PA0042 (Lipoprotein) in Pseudomonas aeruginosa

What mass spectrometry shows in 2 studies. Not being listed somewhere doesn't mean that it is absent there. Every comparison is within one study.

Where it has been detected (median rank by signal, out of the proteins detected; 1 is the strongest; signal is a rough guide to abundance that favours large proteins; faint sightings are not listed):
- cultured cells [rank 2300 of 4100 (1 study)]

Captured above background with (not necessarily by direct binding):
- 20 µM D3 probe enrichment vs DMSO, in streptavidin enrichments of D3 probe-labelled proteins from Pseudomonas aeruginosa PAO1 cells: 2x (n=4)
- 50 µM D3 probe enrichment vs DMSO, in streptavidin enrichments of D3 probe-labelled proteins from Pseudomonas aeruginosa PAO1 cells: 2.3x (n=4)
- 100 µM D3 probe enrichment vs DMSO, in streptavidin enrichments of D3 probe-labelled proteins from Pseudomonas aeruginosa PAO1 cells: 3x (n=4)